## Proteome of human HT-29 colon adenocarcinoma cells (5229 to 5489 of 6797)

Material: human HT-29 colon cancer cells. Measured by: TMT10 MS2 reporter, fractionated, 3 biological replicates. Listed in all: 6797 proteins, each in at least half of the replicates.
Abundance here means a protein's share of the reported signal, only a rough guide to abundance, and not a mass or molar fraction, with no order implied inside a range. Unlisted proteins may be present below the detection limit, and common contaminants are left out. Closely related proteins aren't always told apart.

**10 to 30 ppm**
ABHD3 Phospholipase ABHD3 [Q8WU67]
ABHD6 Monoacylglycerol lipase ABHD6 [Q9BV23]
ACADSB Short/branched chain specific acyl-CoA dehydrogenase, mitochondrial [P45954]
ACYP2 Acylphosphatase-2 [P14621]
ADPRS ADP-ribosylhydrolase ARH3 [Q9NX46]
AGO1 Protein argonaute-1 [Q9UL18]
AGPAT1 1-acyl-sn-glycerol-3-phosphate acyltransferase alpha [Q99943]
ALAD Delta-aminolevulinic acid dehydratase [P13716]
ALCAM CD166 antigen [Q13740]
AMOTL2 Angiomotin-like protein 2 [Q9Y2J4]
ANAPC16 Anaphase-promoting complex subunit 16 [Q96DE5]
ANAPC4 Anaphase-promoting complex subunit 4 [Q9UJX5]
ANKIB1 Ankyrin repeat and IBR domain-containing protein 1 [Q9P2G1]
ANKRD54 Ankyrin repeat domain-containing protein 54 [Q6NXT1]
AP2S1 AP-2 complex subunit sigma [P53680]
AP3S1 AP-3 complex subunit sigma-1 [Q92572]
ARB2A Cotranscriptional regulator ARB2A [Q8WUF8]
ARL15 ADP-ribosylation factor-like protein 15 [Q9NXU5]
ARL6IP6 ADP-ribosylation factor-like protein 6-interacting protein 6 [Q8N6S5]
ARL8B ADP-ribosylation factor-like protein 8B [Q9NVJ2]
ARNT Aryl hydrocarbon receptor nuclear translocator [P27540]
ASXL1 Polycomb group protein ASXL1 [Q8IXJ9]
ATG13 Autophagy-related protein 13 [O75143]
ATP7A Copper-transporting ATPase 1 [Q04656]
AVL9 Late secretory pathway protein AVL9 homolog [Q8NBF6]
BCKDK Branched-chain alpha-ketoacid dehydrogenase kinase [O14874]
BCL2L1 Bcl-2-like protein 1 [Q07817]
BRK1 Protein BRICK1 [Q8WUW1]
BTBD1 BTB/POZ domain-containing protein 1 [Q9H0C5]
BTF3L4 Transcription factor BTF3 homolog 4 [Q96K17]
C1orf122 Uncharacterized protein C1orf122 [Q6ZSJ8]
C5orf22 UPF0489 protein C5orf22 [Q49AR2]
CCDC138 Coiled-coil domain-containing protein 138 [Q96M89]
CCDC14 Coiled-coil domain-containing protein 14 [Q49A88]
CCN2 CCN family member 2 [P29279]
CCNK Cyclin-K [O75909]
CDC42EP2 Cdc42 effector protein 2 [O14613]
CENPT Centromere protein T [Q96BT3]
CFAP36 Cilia- and flagella-associated protein 36 [Q96G28]
CKS1B Cyclin-dependent kinases regulatory subunit 1 [P61024]
CLASRP CLK4-associating serine/arginine rich protein [Q8N2M8]
CLCN7 H(+)/Cl(-) exchange transporter 7 [P51798]
CLP1 Polyribonucleotide 5'-hydroxyl-kinase Clp1 [Q92989]
CNOT7 CCR4-NOT transcription complex subunit 7 [Q9UIV1]
COQ7 NADPH-dependent 3-demethoxyubiquinone 3-hydroxylase, mitochondrial [Q99807]
COX7C Cytochrome c oxidase subunit 7C, mitochondrial [P15954]
CTNNAL1 Alpha-catulin [Q9UBT7]
CUEDC2 CUE domain-containing protein 2 [Q9H467]
CXXC1 CXXC-type zinc finger protein 1 [Q9P0U4]
DCAF5 DDB1- and CUL4-associated factor 5 [Q96JK2]
DDX59 Probable ATP-dependent RNA helicase DDX59 [Q5T1V6]
DEPDC5 GATOR1 complex protein DEPDC5 [O75140]
DGLUCY D-glutamate cyclase, mitochondrial [Q7Z3D6]
DHRS7B Dehydrogenase/reductase SDR family member 7B [Q6IAN0]
DHTKD1 2-oxoadipate dehydrogenase complex component E1 [Q96HY7]
DNA2 DNA replication ATP-dependent helicase/nuclease DNA2 [P51530]
DNAL1 Dynein axonemal light chain 1 [Q4LDG9]
DNLZ DNL-type zinc finger protein [Q5SXM8]
DPM3 Dolichol-phosphate mannosyltransferase subunit 3 [Q9P2X0]
DVL1P1/DVL1 Putative segment polarity protein dishevelled homolog DVL1P1 [P54792]
DYM Dymeclin [Q7RTS9]
ENOSF1 Mitochondrial enolase superfamily member 1 [Q7L5Y1]
ERI1 3'-5' exoribonuclease 1 [Q8IV48]
ERICH5 Glutamate-rich protein 5 [Q6P6B1]
ETV1/ETV5/ETV4 ETS translocation variant 1 [P50549]
FAM193A Protein FAM193A [P78312]
FAM193B Protein FAM193B [Q96PV7]
FAM234A Protein FAM234A [Q9H0X4]
FAU Ubiquitin-like FUBI-ribosomal protein eS30 fusion protein [P62861]
FHL3 Four and a half LIM domains protein 3 [Q13643]
FIG4 Polyphosphoinositide phosphatase [Q92562]
FOXJ3 Forkhead box protein J3 [Q9UPW0]
GALNT4 Polypeptide N-acetylgalactosaminyltransferase 4 [Q8N4A0]
GCSH Glycine cleavage system H protein, mitochondrial [P23434]
GEMIN2 Gem-associated protein 2 [O14893]
GEMIN7 Gem-associated protein 7 [Q9H840]
GLT8D1 Glycosyltransferase 8 domain-containing protein 1 [Q68CQ7]
GSDMD Gasdermin-D [P57764]
HAUS4 HAUS augmin-like complex subunit 4 [Q9H6D7]
HDDC3 Guanosine-3',5'-bis(diphosphate) 3'-pyrophosphohydrolase MESH1 [Q8N4P3]
HEATR6 HEAT repeat-containing protein 6 [Q6AI08]
HSCB Iron-sulfur cluster co-chaperone protein HscB [Q8IWL3]
HSPA13 Heat shock 70 kDa protein 13 [P48723]
IRAK4 Interleukin-1 receptor-associated kinase 4 [Q9NWZ3]
ISOC2 Isochorismatase domain-containing protein 2 [Q96AB3]
JMJD6 Bifunctional arginine demethylase and lysyl-hydroxylase JMJD6 [Q6NYC1]
JUND Transcription factor JunD [P17535]
KALRN Kalirin [O60229]
KATNB1 Katanin p80 WD40 repeat-containing subunit B1 [Q9BVA0]
KEAP1 Kelch-like ECH-associated protein 1 [Q14145]
KMT2B Histone-lysine N-methyltransferase 2B [Q9UMN6]
KRAS GTPase KRas [P01116]
KRT7 Keratin, type II cytoskeletal 7 [P08729]
LAMTOR4 Ragulator complex protein LAMTOR4 [Q0VGL1]
LANCL1 Glutathione S-transferase LANCL1 [O43813]
LIMK2 LIM domain kinase 2 [P53671]
LMF2 Lipase maturation factor 2 [Q9BU23]
LPCAT3 Lysophospholipid acyltransferase 5 [Q6P1A2]
LRP10 Low-density lipoprotein receptor-related protein 10 [Q7Z4F1]
LRP5 Low-density lipoprotein receptor-related protein 5 [O75197]
LTO1 Protein LTO1 homolog [Q8WV07]
LYRM1 LYR motif-containing protein 1 [O43325]
MAP4K3 Mitogen-activated protein kinase kinase kinase kinase 3 [Q8IVH8]
MAPK9 Mitogen-activated protein kinase 9 [P45984]
MCAM Cell surface glycoprotein MUC18 [P43121]
MCAT Malonyl-CoA-acyl carrier protein transacylase, mitochondrial [Q8IVS2]
MCRIP2 MAPK regulated corepressor interacting protein 2 [Q9BUT9]
MED18 Mediator of RNA polymerase II transcription subunit 18 [Q9BUE0]
MEN1 Menin [O00255]
METTL15 12S rRNA N(4)-cytidine methyltransferase METTL15 [A6NJ78]
MEX3A RNA-binding protein MEX3A [A1L020]
MIER1 Mesoderm induction early response protein 1 [Q8N108]
MRPL51 Large ribosomal subunit protein mL51 [Q4U2R6]
MRPS12 Small ribosomal subunit protein uS12m [O15235]
MTHFR Methylenetetrahydrofolate reductase (NADPH) [P42898]
MTMR12 Myotubularin-related protein 12 [Q9C0I1]
MTMR9 Myotubularin-related protein 9 [Q96QG7]
MTUS1 Microtubule-associated tumor suppressor 1 [Q9ULD2]
MYC Myc proto-oncogene protein [P01106]
MYO9A Unconventional myosin-IXa [B2RTY4]
NAA20 N-alpha-acetyltransferase 20 [P61599]
NAGK N-acetyl-D-glucosamine kinase [Q9UJ70]
NAXD ATP-dependent (S)-NAD(P)H-hydrate dehydratase [Q8IW45]
NBDY Negative regulator of P-body association [A0A0U1RRE5]
NDUFA7 NADH dehydrogenase [ubiquinone] 1 alpha subcomplex subunit 7 [O95182]
NDUFS6 NADH dehydrogenase [ubiquinone] iron-sulfur protein 6, mitochondrial [O75380]
NEK1 Serine/threonine-protein kinase Nek1 [Q96PY6]
NEO1 Neogenin [Q92859]
NFE2L1 Endoplasmic reticulum membrane sensor NFE2L1 [Q14494]
NFKBIE NF-kappa-B inhibitor epsilon [O00221]
NHP2 H/ACA ribonucleoprotein complex subunit 2 [Q9NX24]
NIPSNAP2 Protein NipSnap homolog 2 [O75323]
NKIRAS2 NF-kappa-B inhibitor-interacting Ras-like protein 2 [Q9NYR9]
NOCT Nocturnin [Q9UK39]
NR2C2 Nuclear receptor subfamily 2 group C member 2 [P49116]
NR2C2AP Nuclear receptor 2C2-associated protein [Q86WQ0]
NRBP1 Nuclear receptor-binding protein [Q9UHY1]
NUDT19 Acyl-coenzyme A diphosphatase NUDT19 [A8MXV4]
NXT1/NXT2 NTF2-related export protein 1 [Q9UKK6]
OXSM 3-oxoacyl-[acyl-carrier-protein] synthase, mitochondrial [Q9NWU1]
PACS2 Phosphofurin acidic cluster sorting protein 2 [Q86VP3]
PCBD2 Pterin-4-alpha-carbinolamine dehydratase 2 [Q9H0N5]
PDXP Chronophin [Q96GD0]
PDZRN3 E3 ubiquitin-protein ligase PDZRN3 [Q9UPQ7]
PEX5 Peroxisomal targeting signal 1 receptor [P50542]
PEX6 Peroxisomal ATPase PEX6 [Q13608]
PHLPP1 PH domain leucine-rich repeat-containing protein phosphatase 1 [O60346]
PHYH Phytanoyl-CoA dioxygenase, peroxisomal [O14832]
PIGA Phosphatidylinositol N-acetylglucosaminyltransferase subunit A [P37287]
PIMREG Protein PIMREG [Q9BSJ6]
PJA2 E3 ubiquitin-protein ligase Praja-2 [O43164]
PLEKHA3 Pleckstrin homology domain-containing family A member 3 [Q9HB20]
PLEKHM2 Pleckstrin homology domain-containing family M member 2 [Q8IWE5]
PLXNB1 Plexin-B1 [O43157]
PMAIP1 Phorbol-12-myristate-13-acetate-induced protein 1 [Q13794]
PMS2 Mismatch repair endonuclease PMS2 [P54278]
PNPLA6 Patatin-like phospholipase domain-containing protein 6 [Q8IY17]
POLB DNA polymerase beta [P06746]
POLR2K DNA-directed RNA polymerases I, II, and III subunit RPABC4 [P53803]
POLR3C DNA-directed RNA polymerase III subunit RPC3 [Q9BUI4]
POP7 Ribonuclease P protein subunit p20 [O75817]
PPCDC Phosphopantothenoylcysteine decarboxylase [Q96CD2]
PPOX Protoporphyrinogen oxidase [P50336]
PPP2CB Serine/threonine-protein phosphatase 2A catalytic subunit beta isoform [P62714]
PPP2R2D Serine/threonine-protein phosphatase 2A 55 kDa regulatory subunit B delta isoform [Q66LE6]
PRELID3B PRELI domain containing protein 3B [Q9Y3B1]
R3HDM2 R3H domain-containing protein 2 [Q9Y2K5]
RAP1GAP2 Rap1 GTPase-activating protein 2 [Q684P5]
RBSN Rabenosyn-5 [Q9H1K0]
RETREG3 Reticulophagy regulator 3 [Q86VR2]
RFX5 DNA-binding protein RFX5 [P48382]
RGPD8 RANBP2-like and GRIP domain-containing protein 8 [O14715]
RGS19/RGS17/RGS20 Regulator of G-protein signaling 19 [P49795]
RHBDF2 Inactive rhomboid protein 2 [Q6PJF5]
RHOT1 Mitochondrial Rho GTPase 1 [Q8IXI2]
RNF14 E3 ubiquitin-protein ligase RNF14 [Q9UBS8]
RNF220 E3 ubiquitin-protein ligase RNF220 [Q5VTB9]
RNF7 RING-box protein 2 [Q9UBF6]
RNPC3 RNA-binding region-containing protein 3 [Q96LT9]
RPL36AL Ribosomal protein eL42-like [Q969Q0]
RPRD1A Regulation of nuclear pre-mRNA domain-containing protein 1A [Q96P16]
RRAGA/RRAGB Ras-related GTP-binding protein A [Q7L523]
SAR1B Small COPII coat GTPase SAR1B [Q9Y6B6]
SCLY Selenocysteine lyase [Q96I15]
SCRN2 Secernin-2 [Q96FV2]
SDHAF3 Succinate dehydrogenase assembly factor 3, mitochondrial [Q9NRP4]
SEC22A Vesicle-trafficking protein SEC22a [Q96IW7]
SERINC1 Serine incorporator 1 [Q9NRX5]
SGPP1 Sphingosine-1-phosphate phosphatase 1 [Q9BX95]
SH3D19 SH3 domain-containing protein 19 [Q5HYK7]
SH3RF1 E3 ubiquitin-protein ligase SH3RF1 [Q7Z6J0]
SIRT6 NAD-dependent protein deacylase sirtuin-6 [Q8N6T7]
SLC11A2 Natural resistance-associated macrophage protein 2 [P49281]
SLC25A20 Mitochondrial carnitine/acylcarnitine carrier protein [O43772]
SLC25A25 Mitochondrial adenyl nucleotide antiporter SLC25A25 [Q6KCM7]
SLC38A2 Sodium-coupled neutral amino acid symporter 2 [Q96QD8]
SLC7A11 Cystine/glutamate transporter [Q9UPY5]
SLC7A6OS Probable RNA polymerase II nuclear localization protein SLC7A6OS [Q96CW6]
SLIT3 Slit homolog 3 protein [O75094]
SOX13 Transcription factor SOX-13 [Q9UN79]
SPA17 Sperm surface protein Sp17 [Q15506]
SPCS1 Signal peptidase complex subunit 1 [Q9Y6A9]
SPRYD7 SPRY domain-containing protein 7 [Q5W111]
SSBP4 Single-stranded DNA-binding protein 4 [Q9BWG4]
STAT2 Signal transducer and activator of transcription 2 [P52630]
STBD1 Starch-binding domain-containing protein 1 [O95210]
STIL SCL-interrupting locus protein [Q15468]
STRIP2 Striatin-interacting protein 2 [Q9ULQ0]
TADA1 Transcriptional adapter 1 [Q96BN2]
TAF10 Transcription initiation factor TFIID subunit 10 [Q12962]
TAF5L TAF5-like RNA polymerase II p300/CBP-associated factor-associated factor 65 kDa subunit 5L [O75529]
TAF8 Transcription initiation factor TFIID subunit 8 [Q7Z7C8]
TBC1D20 TBC1 domain family member 20 [Q96BZ9]
TDP1 Tyrosyl-DNA phosphodiesterase 1 [Q9NUW8]
TEX264 Testis-expressed protein 264 [Q9Y6I9]
TFB1M Dimethyladenosine transferase 1, mitochondrial [Q8WVM0]
TFCP2 Alpha-globin transcription factor CP2 [Q12800]
TFPT TCF3 fusion partner [P0C1Z6]
TGIF1 Homeobox protein TGIF1 [Q15583]
TIMM17B Mitochondrial import inner membrane translocase subunit Tim17-B [O60830]
TLE3 Transducin-like enhancer protein 3 [Q04726]
TM7SF2 Delta(14)-sterol reductase TM7SF2 [O76062]
TMEM131 Transmembrane protein 131 [Q92545]
TMEM131L Transmembrane protein 131-like [A2VDJ0]
TMEM237 Transmembrane protein 237 [Q96Q45]
TMEM67 Meckelin [Q5HYA8]
TOMM22 Mitochondrial import receptor subunit TOM22 homolog [Q9NS69]
TOPORS E3 ubiquitin-protein ligase Topors [Q9NS56]
TPRKB EKC/KEOPS complex subunit TPRKB [Q9Y3C4]
TRAF3IP1 TRAF3-interacting protein 1 [Q8TDR0]
TRAPPC11 Trafficking protein particle complex subunit 11 [Q7Z392]
TRIM37 E3 ubiquitin-protein ligase TRIM37 [O94972]
TRPC4AP Short transient receptor potential channel 4-associated protein [Q8TEL6]
TSEN2 tRNA-splicing endonuclease subunit Sen2 [Q8NCE0]
TSR2 Pre-rRNA-processing protein TSR2 homolog [Q969E8]
TTC19 Tetratricopeptide repeat protein 19, mitochondrial [Q6DKK2]
TUBA1B Tubulin alpha-1B chain [P68363]
TWSG1 Twisted gastrulation protein homolog 1 [Q9GZX9]
TYW1B/TYW1 S-adenosyl-L-methionine-dependent tRNA 4-demethylwyosine synthase TYW1B [Q6NUM6]
UBOX5 RING finger protein 37 [O94941]
UFC1 Ubiquitin-fold modifier-conjugating enzyme 1 [Q9Y3C8]
UFM1 Ubiquitin-fold modifier 1 [P61960]
UNK RING finger protein unkempt homolog [Q9C0B0]
UQCRH Cytochrome b-c1 complex subunit 6, mitochondrial [P07919]
USF1 Upstream stimulatory factor 1 [P22415]
VEZF1 Vascular endothelial zinc finger 1 [Q14119]
VPS41 Vacuolar protein sorting-associated protein 41 homolog [P49754]
WASF1 Actin-binding protein WASF1 [Q92558]
WDR13 WD repeat-containing protein 13 [Q9H1Z4]
WDR6 tRNA (34-2'-O)-methyltransferase regulator WDR6 [Q9NNW5]
WDR83 WD repeat domain-containing protein 83 [Q9BRX9]
YPEL5 Protein yippee-like 5 [P62699]
ZBED1 E3 SUMO-protein ligase ZBED1 [O96006]
ZBTB1 Zinc finger and BTB domain-containing protein 1 [Q9Y2K1]
ZCCHC9 Zinc finger CCHC domain-containing protein 9 [Q8N567]
ZFAND3 AN1-type zinc finger protein 3 [Q9H8U3]
ZFAND5 AN1-type zinc finger protein 5 [O76080]
ZFP64 Zinc finger protein 64 [Q9NTW7]
ZNF148 Zinc finger protein 148 [Q9UQR1]
ZNRD2 Protein ZNRD2 [O60232]
ZSWIM8 Zinc finger SWIM domain-containing protein 8 [A7E2V4]